Probable G-protein coupled receptor 149 (Gpr149) in Mus musculus

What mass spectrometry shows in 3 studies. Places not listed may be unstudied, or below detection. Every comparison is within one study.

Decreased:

  mouse embryonic fibroblasts and early iPSC colonies during reprogramming with Yamanaka factors | day 3 vs day 0 of reprogramming, CYLD-deficient | 3.5-fold (n=3)

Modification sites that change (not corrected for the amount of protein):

  S597 phosphorylation (Q3UVY1): mouse NIH3T3 cell clones stably expressing human Erk1 | day 3 vs day 1 after plating, Erk1 R84H | 2.5-fold lower (n=3)
  Y434 phosphotyrosine (Q3UVY1): mouse NMuMG mammary epithelial cells stably expressing the indicated construct | Fgfr2 lacking exon 18 vs full-length Fgfr2 | quantified only in Fgfr2-dE18 (n=3)